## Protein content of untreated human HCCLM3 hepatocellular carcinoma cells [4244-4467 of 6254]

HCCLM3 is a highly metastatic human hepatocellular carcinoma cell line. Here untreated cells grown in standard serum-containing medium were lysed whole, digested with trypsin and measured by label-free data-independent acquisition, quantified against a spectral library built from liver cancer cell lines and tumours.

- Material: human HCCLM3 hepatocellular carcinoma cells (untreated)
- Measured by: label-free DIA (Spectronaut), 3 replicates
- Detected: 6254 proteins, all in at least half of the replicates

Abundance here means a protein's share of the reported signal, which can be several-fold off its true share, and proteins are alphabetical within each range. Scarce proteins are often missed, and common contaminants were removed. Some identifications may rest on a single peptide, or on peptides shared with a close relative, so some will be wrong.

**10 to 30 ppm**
Mitochondrial potassium channel ATP-binding subunit (ABCB8); Peroxisomal acyl-coenzyme A oxidase 3 (ACOX3); Glycogen debranching enzyme (AGL); Adenosylhomocysteinase 3 (AHCYL2); A-kinase anchor protein 9 (AKAP9); Ankyrin repeat and SAM domain-containing protein 1A (ANKS1A); Annexin A3 (ANXA3); ADP-ribosylation factor-like protein 6-interacting protein 4 (ARL6IP4); Arf-GAP with SH3 domain, ANK repeat and PH domain-containing protein 2 (ASAP2); Activating signal cointegrator 1 complex subunit 2 (ASCC2); Histone chaperone ASF1B (ASF1B); Probable bifunctional dTTP/UTP pyrophosphatase/methyltransferase protein (ASMTL).
ATPase family AAA domain-containing protein 3B (ATAD3B); Autophagy-related protein 16-1 (ATG16L1); V-type proton ATPase subunit D (ATP6V1D); Methylglutaconyl-CoA hydratase, mitochondrial (AUH); Beta-1,4-galactosyltransferase 7 (B4GALT7); BAG family molecular chaperone regulator 5 (BAG5); B-cell CLL/lymphoma 7 protein family member C (BCL7C); Breakpoint cluster region protein (BCR); Baculoviral IAP repeat-containing protein 2 (BIRC2); Polycomb complex protein BMI-1 (BMI1); BLOC-1-related complex subunit 5 (BORCS5); Ester hydrolase C11orf54 (C11orf54).
Cyclin-H (CCNH); Cadherin-1 (CDH1); CDP-diacylglycerol--inositol 3-phosphatidyltransferase (CDIPT); Cyclin-dependent kinase 4 (CDK4); Threonylcarbamoyladenosine tRNA methylthiotransferase (CDKAL1); Phosphatidate cytidylyltransferase 2 (CDS2); Centrosomal protein of 290 kDa (CEP290); Centrosomal protein of 55 kDa (CEP55); H(+)/Cl(-) exchange transporter 3 (CLCN3); COX assembly mitochondrial protein 2 homolog (CMC2); Conserved oligomeric Golgi complex subunit 6 (COG6); Coilin (COIL).
Collagen alpha-1(XV) chain (COL15A1); COMM domain-containing protein 7 (COMMD7); Atypical kinase COQ8B, mitochondrial (COQ8B); Cytochrome c oxidase assembly protein COX11, mitochondrial (COX11); Cysteine-rich protein 2 (CRIP2); Di-N-acetylchitobiase (CTBS); RNA polymerase II subunit A C-terminal domain phosphatase (CTDP1); Cathepsin S (CTSS); Spliceosome-associated protein CWC27 homolog (CWC27); CXXC-type zinc finger protein 1 (CXXC1); Cytoplasmic FMR1-interacting protein 2 (CYFIP2); Dynactin subunit 5 (DCTN5).
ATP-dependent DNA helicase DDX31 (DDX31); 2-oxoadipate dehydrogenase complex component E1 (DHTKD1); ATP-dependent RNA helicase DHX8 (DHX8); DNA methyltransferase 1-associated protein 1 (DMAP1); Dedicator of cytokinesis protein 5 (DOCK5); Deoxyhypusine hydroxylase (DOHH); Dipeptidyl peptidase 4 (DPP4); Protein Dr1 (DR1); ETS-related transcription factor Elf-3 (ELF3); Elongator complex protein 4 (ELP4); Band 4.1-like protein 5 (EPB41L5); Fermitin family homolog 1 (FERMT1).
Choline/ethanolamine transporter FLVCR1 (FLVCR1); Grancalcin (GCA); Gem-associated protein 4 (GEMIN4); ADP-ribosylation factor-binding protein GGA2 (GGA2); GRB10-interacting GYF protein 1 (GIGYF1); DNA replication complex GINS protein PSF3 (GINS3); mRNA export factor GLE1 (GLE1); Glycosyltransferase 8 domain-containing protein 1 (GLT8D1); Guanine nucleotide-binding protein-like 3-like protein (GNL3L); Golgi phosphoprotein 3 (GOLPH3); Golgi-associated PDZ and coiled-coil motif-containing protein (GOPC); Alanine aminotransferase 2 (GPT2).
GRAM domain-containing protein 2B (GRAMD2B); Transcription initiation factor IIE subunit beta (GTF2E2); GTP-binding protein 10 (GTPBP10); 5-taurinomethyluridine-[tRNA] synthase subunit GTPB3, mitochondrial (GTPBP3); HAUS augmin-like complex subunit 5 (HAUS5); Guanosine-3',5'-bis(diphosphate) 3'-pyrophosphohydrolase MESH1 (HDDC3); Lymphoid-specific helicase (HELLS); Porphobilinogen deaminase (HMBS); Abasic site processing protein HMCES (HMCES); Hydroxymethylglutaryl-CoA synthase, cytoplasmic (HMGCS1); Heat shock 70 kDa protein 13 (HSPA13); Hyccin (HYCC1).
Isoamyl acetate-hydrolyzing esterase 1 homolog (IAH1); Intraflagellar transport protein 27 homolog (IFT27); NF-kappa-B essential modulator (IKBKG); Scaffold protein ILK (ILK); Integrator complex subunit 4 (INTS4); Importin-8 (IPO8); IQ motif and SEC7 domain-containing protein 2 (IQSEC2); Iron-responsive element-binding protein 2 (IREB2); Inositol-trisphosphate 3-kinase A (ITPKA); Inositol 1,4,5-trisphosphate-gated calcium channel ITPR1 (ITPR1); BTB/POZ domain-containing protein KCTD3 (KCTD3); Kinesin-like protein KIF3A (KIF3A).
Ladinin-1 (LAD1); Leucine carboxyl methyltransferase 1 (LCMT1); LIM and cysteine-rich domains protein 1 (LMCD1); Protein LZIC (LZIC); Mitochondrial assembly of ribosomal large subunit protein 1 (MALSU1); NADP-dependent malic enzyme, mitochondrial (ME3); Mediator of RNA polymerase II transcription subunit 24 (MED24); Melanotransferrin (MELTF); eEF1A lysine and N-terminal methyltransferase (METTL13); Calcium uptake protein 2, mitochondrial (MICU2); Protein MIX23 (MIX23); Mixed lineage kinase domain-like protein (MLKL).
Melanophilin (MLPH); MOB kinase activator 1A (MOB1A); U3 small nucleolar ribonucleoprotein protein MPP10 (MPHOSPH10); M-phase phosphoprotein 8 (MPHOSPH8); Mitochondrial inner membrane protein Mpv17 (MPV17); MORF4 family-associated protein 1 (MRFAP1); DNA mismatch repair protein Msh3 (MSH3); Mitochondrial amidoxime-reducing component 1 (MTARC1); Myotubularin-related protein 10 (MTMR10); Myeloid differentiation primary response protein MyD88 (MYD88); Unconventional myosin-Va (MYO5A); Unconventional myosin-Vc (MYO5C).
Protein NCBP2AS2 (NCBP2AS2); Nuclear receptor coactivator 3 (NCOA3); Normal mucosa of esophagus-specific gene 1 protein (NMES1); Nucleolar protein 3 (NOL3); E3 SUMO-protein ligase NSE2 (NSMCE2); Non-structural maintenance of chromosomes element 4 homolog A (NSMCE4A); Oxysterol-binding protein-related protein 1 (OSBPL1A); Osteoclast-stimulating factor 1 (OSTF1); Mitochondrial inner membrane protein OXA1L (OXA1L); Oxidoreductase NAD-binding domain-containing protein 1 (OXNAD1); Presenilin-associated rhomboid-like protein, mitochondrial (PARL); Protein disulfide-isomerase A5 (PDIA5).
Phosphatidylethanolamine N-methyltransferase (PEMT); 6-phosphofructo-2-kinase/fructose-2,6-bisphosphatase 2 (PFKFB2); Phosphorylase b kinase gamma catalytic chain, liver/testis isoform (PHKG2); PHD and RING finger domain-containing protein 1 (PHRF1); 1-phosphatidylinositol 3-phosphate 5-kinase (PIKFYVE); PITH domain-containing protein 1 (PITHD1); Plakophilin-2 (PKP2); Pleckstrin homology domain-containing family A member 6 (PLEKHA6); Pleckstrin homology domain-containing family F member 1 (PLEKHF1); Serine/threonine-protein kinase PLK1 (PLK1); Xaa-Arg dipeptidase (PM20D2); Patatin-like phospholipase domain-containing protein 2 (PNPLA2).
Peptidyl-prolyl cis-trans isomerase F, mitochondrial (PPIF); Protoporphyrinogen oxidase (PPOX); Neurabin-1 (PPP1R9A); Neurabin-2 (PPP1R9B); Serine/threonine-protein phosphatase 2A 56 kDa regulatory subunit epsilon isoform (PPP2R5E); Exopolyphosphatase PRUNE1 (PRUNE1); Proteasome subunit beta type-10 (PSMB10); Proteasome subunit beta type-8 (PSMB8); Prostaglandin E synthase 2 (PTGES2); Receptor-type tyrosine-protein phosphatase kappa (PTPRK); Peroxisomal membrane protein 2 (PXMP2); R3H domain-containing protein 1 (R3HDM1).
Ras-related protein Rab-23 (RAB23); RNA-binding protein 26 (RBM26); RNA-binding protein 33 (RBM33); RNA-binding protein 34 (RBM34); RNA-binding protein with multiple splicing (RBPMS); Rhomboid-related protein 4 (RHBDD1); Rho-related GTP-binding protein RhoF (RHOF); Ribonuclease H2 subunit C (RNASEH2C); Ribonucleoside-diphosphate reductase subunit M2 B (RRM2B); Rhotekin (RTKN); Retrotransposon Gag-like protein 8C (RTL8C); RWD domain-containing protein 4 (RWDD4).
Scinderin (SCIN); SEC14-like protein 1 (SEC14L1); Seizure 6-like protein 2 (SEZ6L2); SH3 domain-containing protein 19 (SH3D19); SH3 and PX domain-containing protein 2B (SH3PXD2B); Shootin-1 (SHTN1); Nucleotide exchange factor SIL1 (SIL1); NAD-dependent protein deacetylase sirtuin-2 (SIRT2); Nonsense-mediated mRNA decay factor SMG8 (SMG8); Vacuolar-sorting protein SNF8 (SNF8); Sorting nexin-18 (SNX18); Spindlin interactor and repressor of chromatin-binding protein (SPINDOC).
Signal peptide peptidase-like 2A (SPPL2A); SLIT-ROBO Rho GTPase-activating protein 2 (SRGAP2); Serine/threonine-protein kinase 3 (STK3); Serine/threonine-protein kinase 38 (STK38); Serine/threonine-protein kinase 38-like (STK38L); Syntaxin-6 (STX6); E3 ubiquitin-protein ligase synoviolin (SYVN1); TBC1 domain family member 17 (TBC1D17); TBC1 domain family member 9B (TBC1D9B); Telomere length regulation protein TEL2 homolog (TELO2); Telomeric repeat-binding factor 2-interacting protein 1 (TERF2IP); Mitochondrial import inner membrane translocase subunit Tim8 B (TIMM8B).
Transmembrane protein 160 (TMEM160); Tenascin-X (TNXB); Mitochondrial import receptor subunit TOM5 homolog (TOMM5); Torsin-2A (TOR2A); TOX high mobility group box family member 4 (TOX4); Apoptosis-stimulating of p53 protein 2 (TP53BP2); Thiopurine S-methyltransferase (TPMT); Tumor necrosis factor receptor type 1-associated DEATH domain protein (TRADD); TNF receptor-associated factor 6 (TRAF6); Zinc finger protein RFP (TRIM27); tRNA dimethylallyltransferase (TRIT1); tRNA methyltransferase 10 homolog A (TRMT10A).
Translin-associated protein X (TSNAX); Tetraspanin-14 (TSPAN14); Tetratricopeptide repeat protein 39C (TTC39C); Ubiquitin-associated domain-containing protein 1 (UBAC1); E3 ubiquitin-protein ligase UBR2 (UBR2); UBX domain-containing protein 7 (UBXN7); Uridine-cytidine kinase-like 1 (UCKL1); Ubiquitin carboxyl-terminal hydrolase 12 (USP12/USP46); Ubiquitin carboxyl-terminal hydrolase 3 (USP3); Vacuolar protein sorting-associated protein 53 homolog (VPS53); Tryptophan--tRNA ligase, mitochondrial (WARS2); pre-mRNA 3' end processing protein WDR33 (WDR33).
WD repeat-containing protein 62 (WDR62); WD repeat-containing protein 7 (WDR7); Xaa-Pro aminopeptidase 3 (XPNPEP3); Xyloside xylosyltransferase 1 (XXYLT1); Protein YIF1B (YIF1B); Palmitoyltransferase ZDHHC13 (ZDHHC13); Zinc finger FYVE domain-containing protein 21 (ZFYVE21); Zinc finger protein 346 (ZNF346).